**RHTO_07718 (NAD-specific glutamate dehydrogenase) in Rhodotorula toruloides**

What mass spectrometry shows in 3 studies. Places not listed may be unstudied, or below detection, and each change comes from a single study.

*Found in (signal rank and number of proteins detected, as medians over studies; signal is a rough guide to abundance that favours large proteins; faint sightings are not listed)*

- cultured cells	#880 of 2800 (3 studies, 720 to 900)

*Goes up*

- Rhodotorula toruloides cells grown on xylose in batch bioreactors; 120 h stationary phase vs 48 h exponential phase: 1.8-fold (n=3)
- Rhodotorula toruloides cells grown on xylose in batch bioreactors; 168 h late stationary phase vs 48 h exponential phase: 1.9-fold (n=3)